# Chlamydomonas reinhardtii CHLRE_10g438650v5 – adenylate kinase

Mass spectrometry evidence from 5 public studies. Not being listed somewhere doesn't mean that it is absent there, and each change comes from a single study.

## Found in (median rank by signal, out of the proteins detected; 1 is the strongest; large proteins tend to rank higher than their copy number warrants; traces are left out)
* cultured cells	no. 2100 of 5400 (4 studies, 1100 to 4800)

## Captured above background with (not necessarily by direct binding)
* uL5c-HA pull-down vs untagged control, both at 25 °C — anti-HA pull-downs of plastid ribosomes (uL5c-HA) from Chlamydomonas reinhardtii CC-1690 cells vs anti-HA pull-downs from Chlamydomonas reinhardtii CC-1690 cells without HA-tagged protein — quantified only in L5-HA 25C (n=3)
* uL5c-HA pull-down vs untagged control, both after 180 min at 40 °C — anti-HA pull-downs of plastid ribosomes (uL5c-HA) from Chlamydomonas reinhardtii CC-1690 cells vs anti-HA pull-downs from Chlamydomonas reinhardtii CC-1690 cells without HA-tagged protein — quantified only in L5-HA 180 min heat (n=3)